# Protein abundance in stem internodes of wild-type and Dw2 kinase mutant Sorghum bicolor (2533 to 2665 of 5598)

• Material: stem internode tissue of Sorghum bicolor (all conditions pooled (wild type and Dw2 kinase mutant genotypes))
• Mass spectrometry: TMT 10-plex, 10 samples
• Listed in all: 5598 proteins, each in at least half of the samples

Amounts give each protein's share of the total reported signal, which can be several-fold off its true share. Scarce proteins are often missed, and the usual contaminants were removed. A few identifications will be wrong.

2533. Arabidopsis histone deacetylase 3 Rice ZOS5-12 - C2H2 zinc finger protein, expressed (Sobic.003G396600.1) | 77 ppm
2534. Arabidopsis ribosomal protein L4 Rice ribosomal protein L4, putative, expressed (Sobic.001G427000.1) | 77 ppm
2535. Arabidopsis Eukaryotic rpb5 RNA polymerase subunit family protein Rice DNA-directed RNA polymerases I, II, and III subunit RPABC1, putative, expressed (Sobic.006G127500.1) | 77 ppm
2536. Arabidopsis hydroxyproline-rich glycoprotein family protein Rice expressed protein (Sobic.004G339400.1) | 77 ppm
2537. Arabidopsis ATPase, F1 complex, gamma subunit protein Rice ATP synthase gamma chain, putative, expressed (Sobic.002G316700.1) | 76 ppm
2538. Arabidopsis NagB/RpiA/CoA transferase-like superfamily protein Rice initiation factor 2 subunit family domain containing protein, expressed (Sobic.001G259000.5) | 76 ppm
2539. Arabidopsis Zinc finger C-x8-C-x5-C-x3-H type family protein Rice zinc finger C-x8-C-x5-C-x3-H type family protein, expressed (Sobic.004G049700.1) | 76 ppm
2540. Arabidopsis Rice expressed protein (Sobic.004G204100.1) | 76 ppm
2541. Arabidopsis Rice expressed protein (Sobic.003G196600.1) | 76 ppm
2542. Arabidopsis regulatory particle non-ATPase 13 Rice adhesion regulating molecule family, putative, expressed (Sobic.009G258400.1) | 76 ppm
2543. Arabidopsis early nodulin-related Rice early nodulin 93 ENOD93 protein, putative, expressed (Sobic.004G099900.1) | 76 ppm
2544. Arabidopsis Protein of unknown function, DUF538 Rice expressed protein (Sobic.002G332100.1) | 76 ppm
2545. Arabidopsis LUC7 related protein Rice RNA-binding protein Luc7-like, putative, expressed (Sobic.001G016900.4) | 76 ppm
2546. Arabidopsis light harvesting complex photosystem II subunit 6 Rice chlorophyll A-B binding protein, putative, expressed (Sobic.006G264201.1) | 76 ppm
2547. Arabidopsis Cyclophilin-like peptidyl-prolyl cis-trans isomerase family protein Rice peptidyl-prolyl cis-trans isomerase, putative, expressed (Sobic.001G041200.1) | 76 ppm
2548. Arabidopsis 2-oxoglutarate (2OG) and Fe(II)-dependent oxygenase superfamily protein Rice oxidoreductase, 2OG-Fe oxygenase family protein, putative, expressed (Sobic.008G109700.1) | 76 ppm
2549. Arabidopsis Leucine-rich receptor-like protein kinase family protein Rice expressed protein (Sobic.002G383100.1) | 76 ppm
2550. Arabidopsis photosystem II subunit R Rice photosystem II 10 kDa polypeptide, chloroplast precursor, putative, expressed (Sobic.007G071500.1) | 75 ppm
2551. Arabidopsis Class I glutamine amidotransferase-like superfamily protein Rice DJ-1 family protein, putative, expressed (Sobic.006G261700.1) | 75 ppm
2552. Arabidopsis photosystem I subunit E-2 Rice photosystem I reaction center subunit IV A, chloroplast precursor, putative, expressed (Sobic.002G119500.3) | 75 ppm
2553. Arabidopsis Rice expressed protein (Sobic.009G123000.1) | 75 ppm
2554. Arabidopsis Protein kinase superfamily protein Rice choline/ethanolamine kinase, putative, expressed (Sobic.002G214400.1) | 75 ppm
2555. Arabidopsis Rice expressed protein (Sobic.003G397600.1) | 75 ppm
2556. Arabidopsis Tetratricopeptide repeat (TPR)-like superfamily protein Rice pentatricopeptide repeat domain containing protein, putative, expressed (Sobic.010G018900.2) | 75 ppm
2557. Arabidopsis anthranilate synthase 2 Rice anthranilate synthase component I-1, chloroplast precursor, putative, expressed (Sobic.001G427700.1) | 75 ppm
2558. Arabidopsis Nucleotide-sugar transporter family protein Rice transporter-related, putative, expressed (Sobic.002G353400.1) | 75 ppm
2559. Arabidopsis Major facilitator superfamily protein Rice major facilitator superfamily domain-containing protein 5, putative, expressed (Sobic.001G192700.1) | 75 ppm
2560. Arabidopsis Ribosomal protein S8e family protein Rice ribosomal protein, putative, expressed (Sobic.006G035900.1) | 75 ppm
2561. Arabidopsis glucan synthase-like 7 Rice 1,3-beta-glucan synthase component domain containing protein, expressed (Sobic.003G179600.1) | 75 ppm
2562. Arabidopsis C2H2 zinc-finger protein SERRATE (SE) Rice ZOS8-11 - C2H2 zinc finger protein, expressed (Sobic.010G249100.1) | 75 ppm
2563. Arabidopsis pumilio 1 Rice pumilio-family RNA binding protein, putative, expressed (Sobic.003G353600.1) | 75 ppm
2564. Arabidopsis Ribosomal protein S13/S18 family Rice ribosomal protein S13p/S18e, putative, expressed (Sobic.002G049300.1) | 75 ppm
2565. Arabidopsis sucrose phosphate synthase 1F Rice sucrose-phosphate synthase, putative, expressed (Sobic.004G068400.1) | 75 ppm
2566. Arabidopsis Rice expressed protein (Sobic.003G106500.1) | 74 ppm
2567. Arabidopsis calreticulin 3 Rice calreticulin precursor protein, putative, expressed (Sobic.009G190500.1) | 74 ppm
2568. Arabidopsis Rice expressed protein (Sobic.005G143300.1) | 74 ppm
2569. Arabidopsis myosin XI B Rice myosin, putative, expressed (Sobic.002G117600.1) | 74 ppm
2570. Arabidopsis Ribosomal protein L10 family protein Rice 50S ribosomal protein L10, chloroplast precursor, putative, expressed (Sobic.009G024500.1) | 74 ppm
2571. Arabidopsis casein kinase 1-like protein 2 Rice CK1_CaseinKinase_1.3 - CK1 includes the casein kinase 1 kinases, expressed (Sobic.003G273600.1) | 74 ppm
2572. Arabidopsis stomatal cytokinesis defective / SCD1 protein (SCD1) Rice SCD1, putative, expressed (Sobic.003G195900.1) | 74 ppm
2573. Arabidopsis Rice expressed protein (Sobic.003G444800.5) | 74 ppm
2574. Arabidopsis 60S acidic ribosomal protein family Rice 60S acidic ribosomal protein, putative, expressed (Sobic.009G155600.1) | 74 ppm
2575. Arabidopsis replication factor C1 Rice RFC1 - Putative clamp loader of PCNA, replication factor C subunit 1, expressed (Sobic.002G275600.3) | 74 ppm
2576. Arabidopsis 2-oxoglutarate (2OG) and Fe(II)-dependent oxygenase superfamily protein Rice oxidoreductase, putative, expressed (Sobic.010G239900.1) | 74 ppm
2577. Arabidopsis protein-protein interaction regulator family protein Rice pinin/SDK/memA protein, putative, expressed (Sobic.001G124000.1) | 74 ppm
2578. Arabidopsis mRNA capping enzyme family protein Rice mRNA-capping enzyme, putative, expressed (Sobic.005G100700.1) | 74 ppm
2579. Arabidopsis Rice oxidoreductase/ transition metal ion binding protein, putative, expressed (Sobic.010G136200.2) | 74 ppm
2580. Arabidopsis novel cap-binding protein Rice eukaryotic translation initiation factor, putative, expressed (Sobic.001G429100.1) | 74 ppm
2581. Arabidopsis BET1P/SFT1P-like protein 14A Rice SNARE domain containing protein, putative, expressed (Sobic.004G349100.1) | 74 ppm
2582. Arabidopsis CTP synthase family protein Rice CTP synthase, putative, expressed (Sobic.008G127100.2) | 74 ppm
2583. Arabidopsis fucosyltransferase 11 Rice glycoprotein 3-alpha-L-fucosyltransferase A, putative, expressed (Sobic.007G156200.1) | 74 ppm
2584. Arabidopsis Protein of unknown function (DUF2296) Rice expressed protein (Sobic.004G222600.2) | 74 ppm
2585. Arabidopsis SNARE-like superfamily protein Rice clathrin adaptor complex small chain domain containing protein, expressed (Sobic.002G232400.2) | 74 ppm
2586. Arabidopsis Ribosomal protein L24e family protein Rice ribosomal protein L24, putative, expressed (Sobic.009G232000.1) | 73 ppm
2587. Arabidopsis ribonuclease II family protein Rice ribonuclease protein, putative, expressed (Sobic.001G519900.1) | 73 ppm
2588. Arabidopsis THUMP domain-containing protein Rice THUMP domain-containing protein, putative, expressed (Sobic.005G157100.1) | 73 ppm
2589. Arabidopsis Tudor/PWWP/MBT superfamily protein Rice expressed protein (Sobic.003G104100.1) | 73 ppm
2590. Arabidopsis Transducin/WD40 repeat-like superfamily protein Rice WD domain, G-beta repeat domain containing protein, expressed (Sobic.002G150800.1) | 73 ppm
2591. Arabidopsis translocase of the inner mitochondrial membrane 13 Rice mitochondrial import inner membrane translocase subunit Tim, putative, expressed (Sobic.004G280700.1) | 73 ppm
2592. Arabidopsis xyloglucan endotransglucosylase/hydrolase 8 Rice glycosyl hydrolases family 16, putative, expressed (Sobic.002G324100.1) | 73 ppm
2593. Arabidopsis ATP synthase D chain, mitochondrial Rice expressed protein (Sobic.002G124900.1) | 73 ppm
2594. Arabidopsis ROP interactive partner 3 Rice retrotransposon protein, putative, unclassified, expressed (Sobic.009G025400.2) | 73 ppm
2595. Arabidopsis Glycosyl hydrolase family protein Rice glycosyl hydrolase family 3 protein, putative, expressed (Sobic.006G157700.1) | 73 ppm
2596. Arabidopsis Chaperone DnaJ-domain superfamily protein Rice transposon protein, putative, CACTA, En/Spm sub-class, expressed (Sobic.002G229900.1) | 73 ppm
2597. Arabidopsis RING/FYVE/PHD zinc finger superfamily protein Rice zinc finger domain, LSD1 subclass family protein, expressed (Sobic.007G077900.2) | 73 ppm
2598. Arabidopsis Serine/threonine-protein kinase WNK (With No Lysine)-related Rice expressed protein (Sobic.004G241500.2) | 73 ppm
2599. Arabidopsis Core-2/I-branching beta-1,6-N-acetylglucosaminyltransferase family protein Rice glycosyltransferase family protein, putative, expressed (Sobic.010G184300.1) | 73 ppm
2600. Arabidopsis NAD(P)-binding Rossmann-fold superfamily protein Rice GDP-mannose 4,6 dehydratase 2, putative, expressed (Sobic.010G028200.1) | 73 ppm
2601. Arabidopsis vesicle-associated membrane protein 724 Rice vesicle-associated membrane protein, putative, expressed (Sobic.002G092200.2) | 73 ppm
2602. Arabidopsis ARM repeat superfamily protein Rice beta-catenin-like protein 1, putative, expressed (Sobic.004G357400.1) | 73 ppm
2603. Arabidopsis Protein phosphatase 2A, regulatory subunit PR55 Rice serine/threonine protein phosphatase 2A 55 kDa regulatory subunit B, putative, expressed (Sobic.010G169900.2) | 73 ppm
2604. Arabidopsis Rice expressed protein (Sobic.003G331400.1) | 73 ppm
2605. Arabidopsis Rice expressed protein (Sobic.010G174700.1) | 73 ppm
2606. Arabidopsis Peroxidase superfamily protein Rice peroxidase precursor, putative, expressed (Sobic.010G161900.1) | 73 ppm
2607. Arabidopsis ARM repeat superfamily protein Rice guanine nucleotide exchange family protein, putative, expressed (Sobic.003G312100.2) | 73 ppm
2608. Arabidopsis Sec1/munc18-like (SM) proteins superfamily Rice Sec1 family transport protein, putative, expressed (Sobic.001G261456.2) | 73 ppm
2609. Arabidopsis Potassium transporter family protein Rice potassium transporter, putative, expressed (Sobic.002G188600.1) | 72 ppm
2610. Arabidopsis modifier of snc1,4 Rice BCAS2 protein, putative, expressed (Sobic.003G122000.1) | 72 ppm
2611. Arabidopsis acyl-activating enzyme 18 Rice AMP-binding enzyme, putative, expressed (Sobic.001G049200.2) | 72 ppm
2612. Arabidopsis vamp/synaptobrevin-associated protein 27-2 Rice MSP domain containing protein, putative, expressed (Sobic.003G419100.1) | 72 ppm
2613. Arabidopsis serine/threonine protein kinase 3 Rice serine/threonine-protein kinase 16, putative, expressed (Sobic.002G186300.1) | 72 ppm
2614. Arabidopsis ATP synthase subunit beta Rice ATP synthase subunit beta, putative, expressed (Sobic.004G087000.1) | 72 ppm
2615. Arabidopsis Beige/BEACH domain (Sobic.001G093800.1) | 72 ppm
2616. Arabidopsis alpha-L-fucosidase 1 Rice glycosyl hydrolase family 29, putative, expressed (Sobic.002G268200.1) | 72 ppm
2617. Arabidopsis Ribosomal protein S4 (RPS4A) family protein Rice 40S ribosomal protein S4, putative, expressed (Sobic.003G160900.1) | 72 ppm
2618. Sobic.001G474400.1 | 72 ppm
2619. Arabidopsis exocyst subunit exo70 family protein F1 Rice exo70 exocyst complex subunit domain containing protein, expressed (Sobic.003G405700.1) | 72 ppm
2620. Arabidopsis Aldolase-type TIM barrel family protein Rice ribulose-phosphate 3-epimerase, putative, expressed (Sobic.002G257300.1) | 72 ppm
2621. Arabidopsis protein arginine methyltransferase 4B Rice histone-arginine methyltransferase CARM1, putative, expressed (Sobic.002G412700.2) | 72 ppm
2622. Arabidopsis Tetratricopeptide repeat (TPR)-like superfamily protein Rice tetratricopeptide repeat, putative, expressed (Sobic.002G040700.1) | 72 ppm
2623. Arabidopsis Nuclear pore complex protein Rice EMB1011, putative, expressed (Sobic.002G422100.1) | 72 ppm
2624. Arabidopsis glycosyl hydrolase family 10 protein / carbohydrate-binding domain-containing protein Rice glycosyl hydrolase family 10 protein, putative, expressed (Sobic.002G127400.2) | 72 ppm
2625. Arabidopsis Chalcone-flavanone isomerase family protein Rice expressed protein (Sobic.001G035600.1) | 72 ppm
2626. Arabidopsis ARM repeat superfamily protein Rice expressed protein (Sobic.010G114900.1) | 72 ppm
2627. Arabidopsis Histone superfamily protein Rice histone H3, putative, expressed (Sobic.009G178900.1) | 72 ppm
2628. Arabidopsis 3-ketoacyl-acyl carrier protein synthase III Rice 3-oxoacyl-synthase III, chloroplast precursor, putative, expressed (Sobic.006G237000.1) | 72 ppm
2629. Arabidopsis alpha/beta-Hydrolases superfamily protein Rice expressed protein (Sobic.005G143100.1) | 72 ppm
2630. Arabidopsis Mo25 family protein Rice calcium-binding protein, putative, expressed (Sobic.002G355800.1) | 72 ppm
2631. Arabidopsis Ankyrin repeat family protein Rice 26S proteasome non-ATPase regulatory subunit 10, putative, expressed (Sobic.001G083600.1) | 72 ppm
2632. Arabidopsis radical SAM domain-containing protein / GCN5-related N-acetyltransferase (GNAT) family protein Rice elongator complex protein 3, putative, expressed (Sobic.006G125900.1) | 71 ppm
2633. Arabidopsis Signal peptidase subunit Rice signal peptidase complex subunit 3, putative, expressed (Sobic.002G293200.1) | 71 ppm
2634. Arabidopsis Rice expressed protein (Sobic.006G056100.3) | 71 ppm
2635. Arabidopsis arginine/serine-rich zinc knuckle-containing protein 33 Rice splicing factor, arginine/serine-rich 7, putative, expressed (Sobic.009G022200.1) | 71 ppm
2636. Arabidopsis RNA-binding (RRM/RBD/RNP motifs) family protein Rice RNA recognition motif containing protein, putative, expressed (Sobic.002G152800.1) | 71 ppm
2637. Arabidopsis thioredoxin H-type 9 Rice thioredoxin, putative, expressed (Sobic.003G054200.1) | 71 ppm
2638. Arabidopsis prephenate dehydrogenase family protein Rice arogenate dehydrogenase 1, chloroplast precursor, putative, expressed (Sobic.010G258500.1) | 71 ppm
2639. Arabidopsis Rho GTPase activation protein (RhoGAP) with PH domain Rice pleckstrin homology domain-containing protein, putative, expressed (Sobic.002G402600.2) | 71 ppm
2640. Arabidopsis IBR domain-containing protein Rice expressed protein (Sobic.006G131000.1) | 71 ppm
2641. Arabidopsis topoisomerase II Rice DNA topoisomerase 2, putative, expressed (Sobic.004G271300.1) | 71 ppm
2642. Arabidopsis Phosphoglycerate mutase, 2,3-bisphosphoglycerate-independent Rice 2,3-bisphosphoglycerate-independent phosphoglycerate mutase, putative, expressed (Sobic.001G384100.1) | 71 ppm
2643. Arabidopsis GDSL-like Lipase/Acylhydrolase family protein Rice GDSL-like lipase/acylhydrolase, putative, expressed (Sobic.003G341900.1) | 71 ppm
2644. Arabidopsis UDP-D-glucose/UDP-D-galactose 4-epimerase 5 Rice NAD dependent epimerase/dehydratase family protein, putative, expressed (Sobic.007G114500.1) | 71 ppm
2645. Arabidopsis HXXXD-type acyl-transferase family protein Rice transferase family protein, putative, expressed (Sobic.003G037800.1) | 71 ppm
2646. Arabidopsis NAD(P)-binding Rossmann-fold superfamily protein Rice oxidoreductase, short chain dehydrogenase/reductase family domain containing family, expressed (Sobic.003G070600.3) | 71 ppm
2647. Arabidopsis Calcium-dependent lipid-binding (CaLB domain) family protein Rice SRC2 protein, putative, expressed (Sobic.003G416500.1) | 71 ppm
2648. Arabidopsis GRAS family transcription factor Rice SCARECROW, putative, expressed (Sobic.008G138600.1) | 70 ppm
2649. Arabidopsis Haloacid dehalogenase-like hydrolase (HAD) superfamily protein Rice NLI interacting factor-like phosphatase, putative, expressed (Sobic.003G304400.1) | 70 ppm
2650. Arabidopsis ubiquitin family protein Rice ubiquitin family protein, putative, expressed (Sobic.001G311100.1) | 70 ppm
2651. Arabidopsis Adenine nucleotide alpha hydrolases-like superfamily protein Rice universal stress protein domain containing protein, putative, expressed (Sobic.008G124400.1) | 70 ppm
2652. Arabidopsis Class II aaRS and biotin synthetases superfamily protein Rice bifunctional aminoacyl-tRNA synthetase, putative, expressed (Sobic.007G180100.2) | 70 ppm
2653. Arabidopsis glucan synthase-like 5 Rice 1,3-beta-glucan synthase component, putative, expressed (Sobic.003G252500.2) | 70 ppm
2654. Arabidopsis Small nuclear ribonucleoprotein family protein Rice LSM domain containing protein, expressed (Sobic.009G258600.1) | 70 ppm
2655. Arabidopsis Di-glucose binding protein with Leucine-rich repeat domain Rice leucine-rich repeat protein-related, putative, expressed (Sobic.003G078300.1) | 70 ppm
2656. Arabidopsis Rice polyphenol oxidase, putative, expressed (Sobic.007G068500.1) | 70 ppm
2657. Arabidopsis Rice expressed protein (Sobic.002G116900.1) | 70 ppm
2658. Arabidopsis Ribosomal L28e protein family Rice 60S ribosomal protein L28-1, putative, expressed (Sobic.003G272500.1) | 70 ppm
2659. Arabidopsis Aluminium induced protein with YGL and LRDR motifs Rice stem-specific protein TSJT1, putative, expressed (Sobic.005G034000.1) | 70 ppm
2660. Arabidopsis Rice expressed protein (Sobic.003G064700.1) | 70 ppm
2661. Arabidopsis adenosine-5\-phosphosulfate (APS) kinase 3 Rice adenylyl-sulfate kinase, putative, expressed (Sobic.002G348400.1) | 70 ppm
2662. Arabidopsis partner of Y14-MAGO Rice wibg, putative, expressed (Sobic.001G429400.3) | 70 ppm
2663. Arabidopsis co-factor for nitrate, reductase and xanthine dehydrogenase 5 Rice ThiF family domain containing protein, putative, expressed (Sobic.004G263800.1) | 70 ppm
2664. Arabidopsis Rice expressed protein (Sobic.003G269200.1) | 70 ppm
2665. Arabidopsis histone deacetylase 6 Rice histone deacetylase, putative, expressed (Sobic.007G114000.1) | 70 ppm